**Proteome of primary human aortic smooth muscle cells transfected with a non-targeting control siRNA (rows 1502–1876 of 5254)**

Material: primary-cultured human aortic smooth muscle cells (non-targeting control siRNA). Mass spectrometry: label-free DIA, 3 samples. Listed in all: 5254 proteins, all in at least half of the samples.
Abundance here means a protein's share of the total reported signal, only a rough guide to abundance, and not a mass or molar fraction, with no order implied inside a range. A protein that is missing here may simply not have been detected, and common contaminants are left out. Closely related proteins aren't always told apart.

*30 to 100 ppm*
Abl interactor 1 (ABI1); Acyl-coenzyme A thioesterase 1 (ACOT1); Acyl-coenzyme A thioesterase 2, mitochondrial (ACOT2); Acyl-coenzyme A thioesterase 9, mitochondrial (ACOT9); Aminoacylase-1 (ACY1); Proteasomal ubiquitin receptor ADRM1 (ADRM1); Acylglycerol kinase, mitochondrial (AGK); Aminoacyl tRNA synthase complex-interacting multifunctional protein 2 (AIMP2); Aldehyde dehydrogenase X, mitochondrial (ALDH1B1); AMP deaminase 2 (AMPD2); Acidic leucine-rich nuclear phosphoprotein 32 family member E (ANP32E); AP-1 complex subunit beta-1 (AP1B1); AP-2 complex subunit beta (AP2B1); AP-3 complex subunit mu-1 (AP3M1); ADP-ribosylation factor GTPase-activating protein 1 (ARFGAP1); Rho GTPase-activating protein 17 (ARHGAP17).
Rho guanine nucleotide exchange factor 2 (ARHGEF2); Armadillo repeat-containing protein 8 (ARMC8); Actin-related protein 2/3 complex subunit 5 (ARPC5); Arylsulfatase B (ARSB); Activating signal cointegrator 1 complex subunit 3 (ASCC3); Tether containing UBX domain for GLUT4 (ASPSCR1); Atlastin-3 (ATL3); Potassium-transporting ATPase alpha chain 2 (ATP12A); Endoplasmic reticulum transmembrane helix translocase (ATP13A1); Sodium/potassium-transporting ATPase subunit beta-3 (ATP1B3); ATP synthase F(0) complex subunit f, mitochondrial (ATP5MF); ATP synthase F(0) complex subunit g, mitochondrial (ATP5MG); Ataxin-7-like protein 3B (ATXN7L3B); BRCA2 and CDKN1A-interacting protein (BCCIP); Bcl-2-like protein 1 (BCL2L1); Mitochondrial chaperone BCS1 (BCS1L).
Flavin reductase (NADPH) (BLVRB); Mitotic checkpoint protein BUB3 (BUB3); Ester hydrolase C11orf54 (C11orf54); Chromobox protein homolog 3 (CBX3); Coiled-coil domain-containing protein 22 (CCDC22); PAT complex subunit CCDC47 (CCDC47); Coiled-coil domain-containing protein 6 (CCDC6); CD151 antigen (CD151); Ubiquitin-conjugating enzyme E2 R1 (CDC34); Cell division cycle 5-like protein (CDC5L); Cadherin-13 (CDH13); Cyclin-dependent kinase 1 (CDK1); Cyclin-dependent kinase inhibitor 2A (CDKN2A); Protein cholesin (CHLSN); Charged multivesicular body protein 3 (CHMP3); Calcineurin B homologous protein 1 (CHP1).
Cold-inducible RNA-binding protein (CIRBP); COMM domain-containing protein 1 (COMMD1); COP9 signalosome complex subunit 3 (COPS3); COP9 signalosome complex subunit 8 (COPS8); Cleavage and polyadenylation specificity factor subunit 6 (CPSF6); Carnitine O-palmitoyltransferase 1, liver isoform (CPT1A); CREB-regulated transcription coactivator 1 (CRTC1); Cystatin-C (CST3); Lysosomal protective protein (CTSA); Cullin-4B (CUL4B); Cytochrome b5 type B (CYB5B); Cytochrome c (CYCS); CYFIP-related Rac1 interactor B (CYRIB); m7GpppX diphosphatase (DCPS); Dynactin subunit 3 (DCTN3); N(G),N(G)-dimethylarginine dimethylaminohydrolase 1 (DDAH1).
DNA damage-binding protein 1 (DDB1); Protein DDI1 homolog 2 (DDI2); ATP-dependent RNA helicase DDX19A (DDX19A); ATP-dependent RNA helicase DDX19B (DDX19B); Spliceosome RNA helicase DDX39B (DDX39B); Probable ATP-dependent RNA helicase DDX46 (DDX46); DNA fragmentation factor subunit alpha (DFFA); Diacylglycerol kinase alpha (DGKA); Dihydrofolate reductase (DHFR); Diablo IAP-binding mitochondrial protein (DIABLO); Protein diaphanous homolog 1 (DIAPH1); DnaJ homolog subfamily C member 10 (DNAJC10); DnaJ homolog subfamily C member 8 (DNAJC8); Dynamin-binding protein (DNMBP); Dystonin (DST); Dual specificity protein phosphatase 3 (DUSP3).
Segment polarity protein dishevelled homolog DVL-2 (DVL2); Proteasome adapter and scaffold protein ECM29 (ECPAS); EF-hand domain-containing protein D2 (EFHD2); Epidermal growth factor receptor (EGFR); EH domain-containing protein 4 (EHD4); Eukaryotic translation initiation factor 2A (EIF2A); Interferon-induced, double-stranded RNA-activated protein kinase (EIF2AK2); Translation initiation factor eIF2B subunit gamma (EIF2B3); Eukaryotic translation initiation factor 3 subunit K (EIF3K); Eukaryotic initiation factor 4A-II (EIF4A2); Eukaryotic translation initiation factor 4 gamma 3 (EIF4G3); Ribosomal RNA small subunit methyltransferase NEP1 (EMG1); Transcription and mRNA export factor ENY2 (ENY2); Epsin-1 (EPN1); Epidermal growth factor receptor substrate 15-like 1 (EPS15L1); Erlin-2 (ERLIN2).
S-formylglutathione hydrolase (ESD); Extended synaptotagmin-2 (ESYT2); Exocyst complex component 3 (EXOC3); Exocyst complex component 6B (EXOC6B); Exocyst complex component 7 (EXOC7); Fumarylacetoacetase (FAH); Oxaloacetate tautomerase FAHD1, mitochondrial (FAHD1); Fumarate hydratase, mitochondrial (FH); FH1/FH2 domain-containing protein 1 (FHOD1); Pre-mRNA 3'-end-processing factor FIP1 (FIP1L1); Peptidyl-prolyl cis-trans isomerase FKBP14 (FKBP14); Peptidyl-prolyl cis-trans isomerase FKBP1B (FKBP1B); Protein flightless-1 homolog (FLII); Flotillin-2 (FLOT2); pre-rRNA 2'-O-ribose RNA methyltransferase FTSJ3 (FTSJ3); RNA-binding protein FXR1 (FXR1).
Lysosomal alpha-glucosidase (GAA); Large ribosomal subunit protein mL64 (GADD45GIP1); Galactokinase (GALK1); N-acetylgalactosamine-6-sulfatase (GALNS); N-acetylgalactosaminyltransferase 7 (GALNT7); Glutamine amidotransferase-like class 1 domain-containing protein 3, mitochondrial (GATD3); GDP-L-fucose synthase (GFUS); Gamma-glutamyl hydrolase (GGH); GRB10-interacting GYF protein 2 (GIGYF2); Beta-galactosidase (GLB1); Mannose-1-phosphate guanylyltransferase catalytic subunit beta (GMPPB); Guanine nucleotide-binding protein G(I)/G(S)/G(O) subunit gamma-12 (GNG12); Golgin subfamily A member 2 (GOLGA2); Golgin subfamily A member 3 (GOLGA3); Protein GOLM2 (GOLM2); Golgi reassembly-stacking protein 2 (GORASP2).
G-protein-signaling modulator 1 (GPSM1); Phospholipid hydroperoxide glutathione peroxidase GPX4 (GPX4); Glyoxylate reductase/hydroxypyruvate reductase (GRHPR); Glutathione S-transferase kappa 1 (GSTK1); Glutathione S-transferase theta-2B (GSTT2B); Guanylate kinase (GUK1); Histone H1.10 (H1-10); Very-long-chain (3R)-3-hydroxyacyl-CoA dehydratase 3 (HACD3); Hydroxyacyl-coenzyme A dehydrogenase, mitochondrial (HADH); Hydroxyacylglutathione hydrolase, mitochondrial (HAGH); Hepatoma-derived growth factor-related protein 3 (HDGFL3); Heme-binding protein 1 (HEBP1); Heme-binding protein 2 (HEBP2); Probable E3 ubiquitin-protein ligase HERC4 (HERC4); Hedgehog-interacting protein (HHIP); Transcription factor HIVEP2 (HIVEP2).
Porphobilinogen deaminase (HMBS); Heterogeneous nuclear ribonucleoprotein H2 (HNRNPH2); Hypoxanthine-guanine phosphoribosyltransferase (HPRT1); Very-long-chain 3-oxoacyl-CoA reductase (HSD17B12); Peroxisomal multifunctional enzyme type 2 (HSD17B4); Putative heat shock protein HSP 90-alpha A4 (HSP90AA4P); Serine protease HTRA2, mitochondrial (HTRA2); Insulin-degrading enzyme (IDE); Isocitrate dehydrogenase [NAD] subunit gamma, mitochondrial (IDH3G); Isopentenyl-diphosphate Delta-isomerase 1 (IDI1); Insulin-like growth factor-binding protein 2 (IGFBP2); Interleukin enhancer-binding factor 2 (ILF2); 2-hydroxyacyl-CoA lyase 2 (ILVBL); Inverted formin-2 (INF2); Phosphatidylinositol 3,4,5-trisphosphate 5-phosphatase 2 (INPPL1); Integrin alpha-2 (ITGA2).
Integrin beta-like protein 1 (ITGBL1); KN motif and ankyrin repeat domain-containing protein 2 (KANK2); Uncharacterized protein KIAA1671 (KIAA1671); Importin subunit alpha-5 (KPNA1); Importin subunit alpha-4 (KPNA3); Ragulator complex protein LAMTOR3 (LAMTOR3); Cytosol aminopeptidase (LAP3); La-related protein 4B (LARP4B); Protein lin-7 homolog C (LIN7C); Protein LLP homolog (LLPH); Lon protease homolog, mitochondrial (LONP1); Leucine-rich repeat-containing protein 40 (LRRC40); Leucine-rich repeat flightless-interacting protein 2 (LRRFIP2); Protein LSM12 (LSM12); Protein LSM14 homolog A (LSM14A); U6 snRNA-associated Sm-like protein LSm4 (LSM4).
U6 snRNA-associated Sm-like protein LSm5 (LSM5); Lanosterol synthase (LSS); Leukotriene A-4 hydrolase (LTA4H); Leucine zipper protein 1 (LUZP1); Acyl-protein thioesterase 2 (LYPLA2); Dolichyl-diphosphooligosaccharide--protein glycosyltransferase subunit MAGT1 (MAGT1); Microtubule-associated protein 2 (MAP2); Dual specificity mitogen-activated protein kinase kinase 2 (MAP2K2); Mitogen-activated protein kinase 14 (MAPK14); DNA replication licensing factor MCM2 (MCM2); DNA replication licensing factor MCM4 (MCM4); DNA replication licensing factor MCM5 (MCM5); Protein MEMO1 (MEMO1); Mesoderm-specific transcript homolog protein (MEST); Methionine aminopeptidase 2 (METAP2); Lactadherin (MFGE8).
Transport and Golgi organization protein 1 homolog (MIA3); [F-actin]-monooxygenase MICAL2 (MICAL2); Protein MIX23 (MIX23); Large ribosomal subunit protein uL16m (MRPL16); Large ribosomal subunit protein uL23m (MRPL23); Large ribosomal subunit protein bL27m (MRPL27); Large ribosomal subunit protein mL40 (MRPL40); Large ribosomal subunit protein mL43 (MRPL43); Large ribosomal subunit protein mL46 (MRPL46); Large ribosomal subunit protein mL54 (MRPL54); Small ribosomal subunit protein uS11m (MRPS11); Large ribosomal subunit protein mL66 (MRPS18A); Small ribosomal subunit protein uS5m (MRPS5); Small ribosomal subunit protein bS6m (MRPS6); Metastasis-associated protein MTA2 (MTA2); S-methyl-5'-thioadenosine phosphorylase (MTAP).
Bifunctional methylenetetrahydrofolate dehydrogenase/cyclohydrolase, mitochondrial (MTHFD2); Unconventional myosin-VI (MYO6); N-alpha-acetyltransferase 10 (NAA10); RNA cytidine acetyltransferase (NAT10); Neuron navigator 1 (NAV1); SH2/SH3 adapter protein NCK1 (NCK1); Nicastrin (NCSTN); NADH dehydrogenase [ubiquinone] 1 alpha subcomplex subunit 8 (NDUFA8); NADH dehydrogenase [ubiquinone] 1 beta subcomplex subunit 10 (NDUFB10); NADH dehydrogenase [ubiquinone] 1 beta subcomplex subunit 3 (NDUFB3); NADH dehydrogenase [ubiquinone] 1 beta subcomplex subunit 4 (NDUFB4); NADH dehydrogenase [ubiquinone] 1 beta subcomplex subunit 9 (NDUFB9); NADH dehydrogenase [ubiquinone] iron-sulfur protein 5 (NDUFS5); NADH dehydrogenase [ubiquinone] iron-sulfur protein 8, mitochondrial (NDUFS8); Nexilin (NEXN); Nuclear factor NF-kappa-B p100 subunit (NFKB2).
Nuclear factor related to kappa-B-binding protein (NFRKB); NFU1 iron-sulfur cluster scaffold homolog, mitochondrial (NFU1); NHL repeat-containing protein 2 (NHLRC2); H/ACA ribonucleoprotein complex subunit 2 (NHP2); Protein NipSnap homolog 1 (NIPSNAP1); NAD(P) transhydrogenase, mitochondrial (NNT); Nucleolar and coiled-body phosphoprotein 1 (NOLC1); Nitric oxide synthase-interacting protein (NOSIP); NPC intracellular cholesterol transporter 1 (NPC1); Vesicle-fusing ATPase (NSF); Nucleobindin-2 (NUCB2); Bis(5'-nucleosyl)-tetraphosphatase [asymmetrical] (NUDT2); Cleavage and polyadenylation specificity factor subunit 5 (NUDT21); Nuclear pore complex protein Nup133 (NUP133); Nuclear pore complex protein Nup153 (NUP153); Nuclear pore complex protein Nup88 (NUP88).
Oxysterol-binding protein 1 (OSBP); Paralemmin-1 (PALM); Poly [ADP-ribose] polymerase 1 (PARP1); Propionyl-CoA carboxylase beta chain, mitochondrial (PCCB); Phosphoenolpyruvate carboxykinase [GTP], mitochondrial (PCK2); Programmed cell death protein 4 (PDCD4); Pyridoxal-dependent decarboxylase domain-containing protein 1 (PDXDC1); Platelet endothelial aggregation receptor 1 (PEAR1); Phosphoribosylformylglycinamidine synthase (PFAS); Prefoldin subunit 5 (PFDN5); ATP-dependent 6-phosphofructokinase, liver type (PFKL); Phosphoglucomutase-1 (PGM1); Phosphopentomutase (PGM2); Presequence protease, mitochondrial (PITRM1); Cytosolic phospholipase A2 (PLA2G4A); Pleckstrin homology domain-containing family O member 2 (PLEKHO2).
Podocalyxin (PODXL); POTE ankyrin domain family member I (POTEI); Liprin-beta-2 (PPFIBP2); Peptidyl-prolyl cis-trans isomerase-like 1 (PPIL1); Protein phosphatase 1G (PPM1G); Serine/threonine-protein phosphatase PP1-gamma catalytic subunit (PPP1CC); Serine/threonine-protein phosphatase 2A 55 kDa regulatory subunit B gamma isoform (PPP2R2C); Protein phosphatase 3 catalytic subunit alpha (PPP3CA); Protein kinase C alpha type (PRKCA); Protein arginine N-methyltransferase 1 (PRMT1); Pre-mRNA-processing factor 40 homolog A (PRPF40A); Pre-mRNA-processing-splicing factor 8 (PRPF8); Protein PRRC1 (PRRC1); Proteasome subunit alpha type-2 (PSMA2); 26S proteasome non-ATPase regulatory subunit 12 (PSMD12); Proteasome activator complex subunit 3 (PSME3).
Phosphoserine phosphatase (PSPH); Focal adhesion kinase 1 (PTK2); Tyrosine-protein phosphatase non-receptor type 1 (PTPN1); Tyrosine-protein phosphatase non-receptor type 11 (PTPN11); Transcriptional regulator protein Pur-beta (PURB); Glutamine--tRNA ligase (QARS1); Sulfhydryl oxidase 1 (QSOX1); Ras-related protein Rab-14 (RAB14); Ras-related protein Rab-18 (RAB18); Ras-related protein Rab-1A (RAB1A); Ras-related protein Rab-21 (RAB21); Ras-related protein Rab-2A (RAB2A); DNA repair protein RAD50 (RAD50); Ran GTPase-activating protein 1 (RANGAP1); Ras-related protein Rap-1b (RAP1B); Rap1 GTPase-GDP dissociation stimulator 1 (RAP1GDS1).
Serine hydrolase RBBP9 (RBBP9); Splicing factor 45 (RBM17); RNA-binding protein 34 (RBM34); RNA-binding motif protein, X-linked-like-2 (RBMXL2); RNA-binding protein with multiple splicing (RBPMS); Retinol dehydrogenase 14 (RDH14); Receptor expression-enhancing protein 5 (REEP5); Regulator of G-protein signaling 10 (RGS10); Aminopeptidase B (RNPEP); Rho-associated protein kinase 2 (ROCK2); Ribosomal protein eL22-like (RPL22L1); Large ribosomal subunit protein eL34 (RPL34); Ribosomal protein uL3-like (RPL3L); Ribonucleoside-diphosphate reductase large subunit (RRM1); Reticulon-1 (RTN1); Reticulon-3 (RTN3).
SUMO-activating enzyme subunit 1 (SAE1); N-terminal kinase-like protein (SCYL1); Stromal cell-derived factor 2-like protein 1 (SDF2L1); Signal peptidase complex catalytic subunit SEC11A (SEC11A); Protein transport protein Sec24A (SEC24A); Translocation protein SEC63 homolog (SEC63); Glia-derived nexin (SERPINE2); Histone-lysine N-methyltransferase SETD7 (SETD7); Splicing factor 3A subunit 1 (SF3A1); Splicing factor 3A subunit 3 (SF3A3); Small glutamine-rich tetratricopeptide repeat-containing protein beta (SGTB); Endophilin-B1 (SH3GLB1); Endophilin-B2 (SH3GLB2); SH3 and PX domain-containing protein 2B (SH3PXD2B); SLAIN motif-containing protein 2 (SLAIN2); Sialin (SLC17A5).
Mitochondrial 2-oxoglutarate/malate carrier protein (SLC25A11); SWI/SNF complex subunit SMARCC2 (SMARCC2); Structural maintenance of chromosomes protein 2 (SMC2); U5 small nuclear ribonucleoprotein 200 kDa helicase (SNRNP200); U1 small nuclear ribonucleoprotein A (SNRPA); Small nuclear ribonucleoprotein Sm D3 (SNRPD3); Sperm-associated antigen 7 (SPAG7); C-Jun-amino-terminal kinase-interacting protein 4 (SPAG9); Serine palmitoyltransferase 1 (SPTLC1); Signal recognition particle 14 kDa protein (SRP14); Serrate RNA effector molecule homolog (SRRT); FACT complex subunit SSRP1 (SSRP1); Signal transducer and activator of transcription 6 (STAT6); Serine/threonine-protein kinase 10 (STK10); Syntaxin-5 (STX5); Succinate--CoA ligase [GDP-forming] subunit beta, mitochondrial (SUCLG2).
FACT complex subunit SPT16 (SUPT16H); TGF-beta-activated kinase 1 and MAP3K7-binding protein 2 (TAB2); Translational activator of cytochrome c oxidase 1 (TACO1); Tubulin-specific chaperone C (TBCC); Tubulin-specific chaperone D (TBCD); Transducin beta-like protein 2 (TBL2); Transcription factor A, mitochondrial (TFAM); Mitochondrial import inner membrane translocase subunit Tim13 (TIMM13); TIP41-like protein (TIPRL); Transmembrane 9 superfamily member 4 (TM9SF4); Translation machinery-associated protein 7 (TMA7); Transmembrane protein 33 (TMEM33); TATA element modulatory factor (TMF1); Protein O-mannosyl-transferase TMTC3 (TMTC3); DNA topoisomerase I, mitochondrial (TOP1MT); Nucleoprotein TPR (TPR).
Thyroid receptor-interacting protein 11 (TRIP11); U5 small nuclear ribonucleoprotein TSSC4 (TSSC4); Ubiquitin-conjugating enzyme E2 E2 (UBE2E2); Ubiquitin-conjugating enzyme E2 E3 (UBE2E3); Ubiquitin-conjugating enzyme E2 Q1 (UBE2Q1); Ubiquitin-conjugating enzyme E2 R2 (UBE2R2); Ubiquitin-protein ligase E3A (UBE3A); Ubiquitin carboxyl-terminal hydrolase isozyme L3 (UCHL3); Ubiquinol-cytochrome c reductase complex assembly factor 2 (UQCC2); Cytochrome b-c1 complex subunit 2, mitochondrial (UQCRC2); Uroporphyrinogen decarboxylase (UROD); Ubiquitin carboxyl-terminal hydrolase 47 (USP47); Ubiquitin carboxyl-terminal hydrolase 7 (USP7); Utrophin (UTRN); Prefoldin subunit 3 (VBP1); Vacuolar protein sorting-associated protein 37A (VPS37A).
WD repeat-containing protein 36 (WDR36); WD repeat-containing protein 44 (WDR44); DNA repair protein XRCC1 (XRCC1); Transcriptional coactivator YAP1 (YAP1); YTH domain-containing family protein 1 (YTHDF1); Zinc finger CCCH domain-containing protein 11A (ZC3H11A); Zinc finger CCCH domain-containing protein 15 (ZC3H15).